FBLN1 (Fibulin-1), Bos taurus [A0A3Q1MG73]

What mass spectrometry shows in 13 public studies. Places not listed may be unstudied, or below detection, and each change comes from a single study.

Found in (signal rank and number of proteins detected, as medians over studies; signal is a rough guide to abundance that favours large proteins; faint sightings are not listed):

cumulus cells: rank 41 of 2100 (1 study)
vitreous humor: rank 53 of 1200 (1 study)
rumen epithelium: rank 750 of 3000 (1 study)
myoblasts: rank 1100 of 4800 (1 study)
kidney: rank 1500 of 5200 (1 study)
testis: rank 1500 of 4400 (1 study)
anterior pituitary: rank 1600 of 3800 (1 study)
submandibular gland: rank 1600 of 3100 (1 study)

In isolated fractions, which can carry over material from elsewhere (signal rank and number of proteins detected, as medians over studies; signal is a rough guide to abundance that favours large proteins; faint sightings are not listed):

vitreous humor, extracellular vesicles: rank 21 of 970 (1 study)
blood serum, filter-retained particles: rank 66 of 1100 (1 study)
ovarian cortex, decellularized extracellular matrix: rank 110 of 1900 (1 study)
oviduct, decellularized extracellular matrix: rank 150 of 2500 (1 study)
ovarian medulla, decellularized extracellular matrix: rank 170 of 2200 (1 study)
endometrium, decellularized extracellular matrix: rank 200 of 1900 (1 study)
bone, hydroxylamine extract of residue: rank 85 of 290 (1 study)
bone, hydroxylamine extract: rank 110 of 410 (1 study)
bone, guanidine HCl extract: rank 140 of 620 (1 study)
uterine fluid, extracellular vesicles: rank 420 of 2100 (1 study)

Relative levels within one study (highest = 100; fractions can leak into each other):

ovarian cortex decellularized extracellular matrix 100, oviduct decellularized extracellular matrix 69, ovarian medulla decellularized extracellular matrix 51, endometrium decellularized extracellular matrix 43

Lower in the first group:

high plane of nutrition vs moderate plane of nutrition, in anterior pituitary gland of 21-week-old Angus heifer calves: 1.5× (n=12)
TNFα/IL-6/sIL-6R cytokines vs untreated, in culture medium of knee articular cartilage explants from 1-2-week-old calves: 1.7× (n=3)
dexamethasone vs untreated, in culture medium of knee articular cartilage explants from 1-2-week-old calves: 1.9× (n=3)
conventional differentiation medium vs undifferentiated myoblasts in myoblast medium, in primary bovine myoblast lines derived from skeletal muscle and expanded in culture: 1.7× (n=2)